MYL6 (Myosin light polypeptide 6), Homo sapiens (entries 1 to 259 of 1557)

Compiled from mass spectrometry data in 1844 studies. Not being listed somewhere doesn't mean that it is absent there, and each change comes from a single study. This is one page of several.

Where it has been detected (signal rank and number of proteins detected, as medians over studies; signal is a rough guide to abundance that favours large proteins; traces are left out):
- IMR-90 cells  #12 of 7500 (1 study)
- temporal artery  #10 of 4200 (1 study)
- occipital artery  #12 of 4200 (1 study)
- menstrual blood-derived mesenchymal stem cells  #8 of 1300 (1 study)
- appendix  #13 of 2000 (1 study)
- SK-MEL-239 cells  #20 of 4700 (1 study)
- RCC4 cells  #24 of 6300 (1 study)
- colon submucosa/wall  #18 of 3000 (1 study)
- LX-2 cells  #33 of 7300 (2 studies, 22 to 44)
- gingival fibroblasts (Homo sapiens with Human alphaherpesvirus 1)  #28 of 5200 (1 study)
- teratoma  #23 of 3400 (1 study)
- cardiac endothelial cells  #37 of 8400 (1 study)
- cholangiocytes  #36 of 7500 (1 study)
- femoral artery  #26 of 3600 (1 study)
- blood outgrowth endothelial cells  #40 of 8300 (1 study)
- BJ fibroblasts  #22 of 2500 (1 study)
- lung endothelial cells  #41 of 8500 (1 study)
- KGN cells  #29 of 4100 (3 studies, 25 to 42)
- hTERT RPE-1 cells  #39 of 7100 (3 studies, 24 to 320)
- platelets  #26 of 3100 (7 studies, 4 to 51)
- liver endothelial cells  #44 of 8400 (1 study)
- neuroepithelial stem cells  #29 of 3200 (1 study)
- blood platelets  #26 of 2600 (4 studies, 6 to 280)
- MDA-MB-415 cells  #33 of 4000 (1 study)
- endothelial colony forming cells  #51 of 8300 (1 study)
- RPTEC/TERT1 cells  #33 of 3300 (2 studies, 28 to 38)
- kidney endothelial cells  #54 of 8500 (1 study)
- intestine  #30 of 2400 (2 studies, 13 to 47)
- EGI-1 cells  #47 of 5800 (1 study)
- hepatic stellate cells  #50 of 6400 (1 study)
- bone marrow mesenchymal stromal cells  #45 of 4800 (2 studies, 25 to 65)
- ACH-3P cells  #33 of 2600 (1 study)
- testicular peritubular cells  #34 of 2600 (2 studies, 31 to 37)
- coronary artery smooth muscle cells  #42 of 3800 (1 study)
- bone marrow mesenchymal progenitor cells  #40 of 3500 (1 study)
- brain endothelial cells  #63 of 8500 (1 study)
- BT40 cells  #47 of 4600 (1 study)
- PANC-1 and stellate cell co-culture  #34 of 2200 (1 study)
- synovial fibroblasts  #34 of 2200 (3 studies, 21 to 170)
- colon  #44 of 3500 (10 studies, middle half 39 to 57)
- adrenal gland  #59 of 6300 (3 studies, 29 to 100)
- seminal vesicle  #32 of 1800 (1 study)
- CD4+CCR6+ T cells  #53 of 5000 (1 study)
- colon cancer cells  #59 of 6100 (1 study)
- prostate  #38 of 2500 (5 studies, 17 to 170)
- lung  #42 of 3100 (11 studies, middle half 29 to 60)
- HBEC3-KT cells  #53 of 4600 (1 study)
- HMC3 cells  #70 of 8100 (2 studies, 46 to 95)
- HUVEC-CS cells  #61 of 5900 (1 study)
- intrahepatic cholangiocarcinoma cell lines  #41 of 2700 (1 study)
- skin organoid epidermis  #67 of 7100 (1 study)
- H1975 cells  #44 of 3000 (1 study)
- colorectal adenoma  #58 of 5200 (2 studies, 41 to 75)
- colon goblet cells  #67 of 6800 (1 study)
- H441 cells  #73 of 7600 (3 studies, 61 to 270)
- JHOC-5 cells  #70 of 6900 (2 studies, 64 to 75)
- kidney tubular epithelial cells  #81 of 9200 (1 study)
- pancreatic tumor stroma  #37 of 1900 (1 study)
- memory T cells  #63 of 5500 (1 study)
- BJ-5ta cells  #68 of 6400 (1 study)
- pancreatic tumor epithelium  #48 of 3200 (1 study)
- umbilical vein endothelial cells  #55 of 4100 (6 studies, 33 to 270)
- transplanted colon organoids  #59 of 4700 (1 study)
- ascending colon  #41 of 2300 (1 study)
- dental pulp stem cells  #57 of 4400 (1 study)
- HFF-1 cells  #60 of 4700 (4 studies, 37 to 76)
- monocyte-derived mature dendritic cells  #55 of 3900 (1 study)
- BeWo b30 cells  #56 of 4000 (1 study)
- adipose-derived stem cells  #49 of 3100 (1 study)
- HFF-1 cells (Homo sapiens with Monkeypox virus)  #49 of 3000 (1 study)
- alveolar type 2 epithelial cells  #46 of 2600 (1 study)
- intestinal organoid monolayers (Homo sapiens with microbial community)  #72 of 6300 (1 study)
- trophectoderm stem cells  #50 of 3000 (1 study)
- induced regulatory T cells  #54 of 3500 (1 study)
- monocytes  #50 of 2900 (4 studies, 38 to 230)
- pancreatic neuroendocrine neoplasm  #77 of 7000 (1 study)
- duodenum  #34 of 1300 (2 studies, 24 to 44)
- KURAMOCHI cells  #67 of 5100 (1 study)
- naive T cells  #70 of 5400 (1 study)
- aortic endothelial cells  #76 of 6100 (2 studies, 49 to 100)
- skin fibroblasts  #60 of 3800 (9 studies, middle half 45 to 100)
- liver metastasis  #82 of 7000 (1 study)
- intestinal epithelial cell monolayers  #73 of 5500 (1 study)
- HFFF-TERT fibroblasts (Homo sapiens with human cytomegalovirus)  #75 of 5800 (1 study)
- Hs68 cells  #34 of 1200 (1 study)
- HFE145 cells  #49 of 2400 (1 study)
- CD8+ T cells  #46 of 2100 (5 studies, 16 to 260)
- epidermal keratinocytes  #51 of 2600 (2 studies, 29 to 73)
- lung tumor  #70 of 4700 (5 studies, 19 to 660)
- OPM-2 cells  #92 of 8100 (1 study)
- monocyte-derived mature dendritic cells (Homo sapiens with Human alphaherpesvirus 1)  #64 of 3900 (1 study)
- MRC-5 cells  #50 of 2400 (2 studies, 44 to 57)
- colon organoids  #60 of 3300 (3 studies, 24 to 320)
- ACHN cells  #61 of 3400 (1 study)
- regulatory T cells  #58 of 3100 (1 study)
- Caki-1 cells  #49 of 2200 (3 studies, 33 to 170)
- iPSC-derived myoblasts  #79 of 5700 (1 study)
- SK-HEP-1 cells  #63 of 3600 (1 study)
- OVCAR-3 cells  #90 of 7300 (3 studies, 37 to 350)
- articular chondrocytes  #66 of 4000 (2 studies, 39 to 94)
- mature monocyte-derived dendritic cells (Homo sapiens with human herpesvirus 1)  #65 of 3800 (1 study)
- HPAC cells  #52 of 2400 (3 studies, 50 to 57)
- thyroid gland  #67 of 4000 (3 studies, 44 to 520)
- AGS cells  #78 of 5300 (3 studies, 76 to 180)
- dermal fibroblasts  #79 of 5300 (10 studies, middle half 32 to 200)
- cancer-associated fibroblasts  #88 of 6700 (2 studies, 85 to 92)
- monocyte-derived mature dendritic cells (Homo sapiens with Human alphaherpesvirus 2)  #68 of 3900 (1 study)
- HFF-1 cells (Homo sapiens with Human betaherpesvirus 5)  #78 of 5100 (1 study)
- CD3+ T cells  #62 of 3100 (1 study)
- activated CD4+ T cells  #66 of 3400 (1 study)
- pancreatic tumor  #80 of 5100 (4 studies, 70 to 170)
- placental villi (Homo sapiens with Zika virus)  #64 of 3200 (1 study)
- esophageal epithelium  #57 of 2500 (1 study)
- outer foreskin  #28 of 600 (1 study)
- SCaBER cells  #84 of 5400 (1 study)
- mature monocyte-derived dendritic cells (Homo sapiens with human herpesvirus 2)  #71 of 3800 (1 study)
- conventional CD4+ T cells  #63 of 3000 (1 study)
- fibroblasts  #88 of 5700 (6 studies, 55 to 410)
- HCC1937 cells  #74 of 4100 (1 study)
- stem cell-derived islets  #80 of 4700 (1 study)
- HUVEC  #92 of 6000 (7 studies, 28 to 730)
- OMM2.5 cells  #69 of 3400 (1 study)
- ARPE-19 cells  #97 of 6600 (2 studies, 64 to 130)
- colorectal tumor  #76 of 4000 (5 studies, 35 to 120)
- umbilical cord blood  #57 of 2200 (1 study)
- Huh7 xenograft tumor (Homo sapiens with Mus musculus)  #82 of 4400 (1 study)
- peripheral blood leukemia cells  #93 of 5600 (3 studies, 84 to 130)
- myoblasts (Homo sapiens with Zika virus)  #71 of 3300 (1 study)
- meibomian gland carcinoma cells  #76 of 3800 (1 study)
- mesenchymal stem cells  #86 of 4800 (4 studies, 54 to 150)
- limbal epithelial stem cells  #80 of 4100 (1 study)
- placental villi  #71 of 3200 (1 study)
- patient-derived tumoroids  #100 of 6600 (1 study)
- 786-O cells  #51 of 1600 (3 studies, 45 to 120)
- PNT1A cells  #93 of 5300 (1 study)
- neutrophils  #69 of 2900 (5 studies, 16 to 160)
- oral squamous cell carcinoma  #87 of 4600 (1 study)
- head and neck squamous cell carcinoma tumor  #130 of 9200 (1 study)
- HEK293T cells (Homo sapiens with Severe acute respiratory syndrome coronavirus 2)  #96 of 5200 (1 study)
- organotypic epidermis  #110 of 6700 (1 study)
- B cells  #73 of 2900 (3 studies, 66 to 670)
- SKOV3-IP1 cells  #110 of 6300 (1 study)
- vertebra  #100 of 5700 (1 study)
- LPS141 cells  #110 of 6600 (1 study)
- mature monocyte-derived dendritic cells  #85 of 3800 (1 study)
- induced hepatocytes  #110 of 5900 (1 study)
- leukemic stem/progenitor cells  #120 of 7800 (1 study)
- rectal cancer  #89 of 4000 (1 study)
- jejunal mucosa  #110 of 6400 (1 study)
- fibroblastic foci  #63 of 2000 (2 studies, 56 to 70)
- inner foreskin  #34 of 580 (1 study)
- KM12 cells  #120 of 6700 (1 study)
- SUM159PT cells  #110 of 5600 (6 studies, 27 to 490)
- NCI-H1650 cells  #82 of 3300 (1 study)
- coronary artery endothelial cells  #89 of 3900 (4 studies, 17 to 530)
- U251 cells  #100 of 5400 (3 studies, 68 to 230)
- tonsil  #86 of 3600 (2 studies, 39 to 130)
- bronchial epithelial cells (Homo sapiens with Severe acute respiratory syndrome coronavirus 2)  #100 of 5400 (1 study)
- epithelium overlying fibroblastic foci  #72 of 2500 (1 study)
- jejunal enteroids  #120 of 6700 (1 study)
- DKFZ-BT66 cells  #110 of 5700 (1 study)
- granulosa cells  #92 of 4000 (4 studies, 46 to 130)
- A1847 cells  #97 of 4400 (1 study)
- HCA2 fibroblasts  #65 of 2000 (1 study)
- pancreatic stroma  #66 of 2000 (1 study)
- HPNE cells  #76 of 2600 (2 studies)
- medulla-derived Silk-Ovarioids  #36 of 580 (1 study)
- iPSC-derived midbrain progenitor cells  #120 of 6700 (1 study)
- bronchial epithelial cells (Homo sapiens with Severe acute respiratory syndrome-related coronavirus)  #110 of 5400 (1 study)
- LP-1 cells  #140 of 8100 (1 study)
- ileum  #90 of 3500 (1 study)
- Burkitt lymphoma tumor  #110 of 4900 (1 study)
- A549-ACE2 cells (Homo sapiens with Severe acute respiratory syndrome-related coronavirus)  #120 of 5700 (1 study)
- naive B cells  #88 of 3300 (2 studies, 76 to 99)
- keratinocytes  #98 of 4100 (6 studies, 55 to 280)
- aortic smooth muscle cells  #110 of 5300 (1 study)
- A431 cells  #120 of 6200 (4 studies, 76 to 350)
- gastric tumor stroma  #61 of 1500 (1 study)
- pancreatic cancer cell lines  #93 of 3500 (1 study)
- low-density neutrophils  #90 of 3200 (1 study)
- brain microvascular endothelial cells  #110 of 4900 (5 studies, 55 to 130)
- olfactory mucosa  #92 of 3300 (1 study)
- peripheral nerve  #34 of 450 (1 study)
- exocrine pancreas  #120 of 5800 (2 studies, 89 to 160)
- HK-2 cells  #110 of 4600 (2 studies, 66 to 150)
- PANC-1 cells  #100 of 3800 (10 studies, middle half 80 to 170)
- mobilized peripheral blood CD34+ cells  #150 of 8300 (1 study)
- bronchial epithelial cells  #100 of 3600 (2 studies, 95 to 100)
- carotid artery  #58 of 1200 (2 studies, 22 to 94)
- glomeruli  #54 of 1000 (4 studies, 36 to 130)
- SNU-475 cells  #54 of 1000 (1 study)
- myoblasts  #88 of 2700 (2 studies, 68 to 110)
- breast lobules  #51 of 900 (1 study)
- triple-negative breast cancer cells  #81 of 2300 (1 study)
- pelvis  #130 of 5400 (1 study)
- Caki-2 cells  #78 of 2100 (2 studies, 62 to 95)
- SGBS preadipocytes  #88 of 2600 (1 study)
- HPDE cells  #87 of 2500 (1 study)
- WPMY-1 cells  #96 of 3100 (1 study)
- GAMG cells  #150 of 7000 (2 studies, 140 to 150)
- thymus  #97 of 3100 (1 study)
- CaOV3 cells  #120 of 5000 (1 study)
- enteroids  #140 of 6300 (1 study)
- iPSC-derived astrocytes (Homo sapiens with JC polyomavirus)  #150 of 7600 (1 study)
- U-87 MG cells  #130 of 5200 (4 studies, 46 to 1300)
- blood neutrophils  #110 of 3500 (10 studies, middle half 78 to 170)
- HSB-2 cells  #100 of 3300 (1 study)
- H1299 cells  #160 of 7300 (3 studies, 150 to 450)
- cortex-derived Silk-Ovarioids  #44 of 580 (1 study)
- AC16 cells  #150 of 6500 (2 studies, 74 to 220)
- PL45 cells  #92 of 2500 (1 study)
- SNU-387 cells  #150 of 6300 (2 studies, 67 to 230)
- jejunal enterocytes  #150 of 6200 (1 study)
- CFPAC-1 cells  #88 of 2200 (2 studies, 82 to 93)
- CuFi-5 cells  #120 of 3700 (1 study)
- MDA-MB-436 cells  #77 of 1600 (1 study)
- SK-MEL-147 cells  #170 of 8000 (1 study)
- peripheral blood AML blasts  #140 of 5500 (1 study)
- SK-OV-3 cells  #110 of 3400 (6 studies, 29 to 180)
- skin mast cells  #100 of 2900 (1 study)
- distal colon  #77 of 1600 (1 study)
- T cells  #120 of 3700 (7 studies, 42 to 1200)
- interventricular septum  #140 of 5400 (1 study)
- THP-1 cells (Homo sapiens with Mycobacterium marinum)  #110 of 3100 (1 study)
- A-498 cells  #140 of 5300 (2 studies, 83 to 200)
- Hs 766T cells  #96 of 2400 (2 studies, 86 to 110)
- astrocytes  #120 of 4000 (3 studies, 26 to 200)
- RMG-1 cells  #100 of 2500 (1 study)
- ovarian tumor  #170 of 7300 (3 studies, 91 to 170)
- NCH82 cells  #100 of 2600 (1 study)
- proximal colon  #79 of 1600 (1 study)
- trophoblast stem cells  #140 of 5200 (2 studies, 130 to 160)
- MM.1S cells  #150 of 5600 (8 studies, middle half 68 to 250)
- iPSC-derived macrophages  #140 of 4500 (4 studies, 100 to 780)
- monocyte-derived macrophages  #120 of 3400 (11 studies, middle half 72 to 210)
- NB4 cells  #140 of 4900 (2 studies, 60 to 230)
- breast tumor  #120 of 3700 (8 studies, middle half 110 to 150)
- gingival crevicular fluid (Homo sapiens with microbial community)  #100 of 2500 (1 study)
- QBI-293 cells  #170 of 7000 (1 study)
- dermis  #87 of 1800 (2 studies, 63 to 110)
- astrocytes (Homo sapiens with Severe acute respiratory syndrome coronavirus 2)  #150 of 5600 (1 study)
- SK-BR-3 cells  #150 of 5600 (3 studies, 34 to 1400)
- HCT-15 cells  #160 of 5900 (2 studies, 14 to 300)
- circulating osteoprogenitor cells  #110 of 2900 (1 study)
- luminal progenitor cells  #160 of 5800 (1 study)
- tumor interstitial fluid  #78 of 1400 (2 studies, 65 to 90)
- anus  #110 of 2600 (1 study)
- maternal-fetal contact region  #73 of 1200 (1 study)
- SU-DIPGXIII cells  #110 of 2600 (1 study)
- lung alveoli  #87 of 1700 (1 study)
- HEK293A cells  #140 of 4400 (1 study)
- melanoma tumor  #110 of 2700 (1 study)
- cerebral arteries  #44 of 430 (1 study)
- low-grade serous ovarian carcinoma cell lines  #160 of 5500 (1 study)
- mature scar  #81 of 1400 (1 study)
- pancreatic islets  #150 of 4700 (3 studies, 75 to 190)
- adipose tissue mast cells  #120 of 3000 (1 study)
- tumor pericytes  #160 of 5600 (1 study)
- THP-1 macrophages  #120 of 3200 (11 studies, middle half 47 to 200)